**Akkermansia muciniphila ATP synthase subunit alpha (atpA) [B2UNX6]**

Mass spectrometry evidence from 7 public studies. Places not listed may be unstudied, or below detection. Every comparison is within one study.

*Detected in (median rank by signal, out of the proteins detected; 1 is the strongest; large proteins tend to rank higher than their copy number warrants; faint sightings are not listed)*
• cultured cells: rank 210 of 1300 (5 studies, 130 to 330)
• feces (Mus musculus with Bacteroides caecimuris with Akkermansia muciniphila): rank 1400 of 3900 (1 study)

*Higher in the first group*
• feces of gnotobiotic mice colonized with Bacteroides caecimuris; added Akkermansia muciniphila vs Bacteroides caecimuris alone, in control mice: quantified only in wild type, +Akkermansia (n=6)
• feces of gnotobiotic mice colonized with Bacteroides caecimuris; added Akkermansia muciniphila vs Bacteroides caecimuris alone, in Hsp60-deleted mice: quantified only in Hsp60 deletion, +Akkermansia (n=6)

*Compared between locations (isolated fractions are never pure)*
• secreted fractions of Akkermansia muciniphila culture medium; extracellular vesicles vs EV-free supernatant: 2x lower (n=3)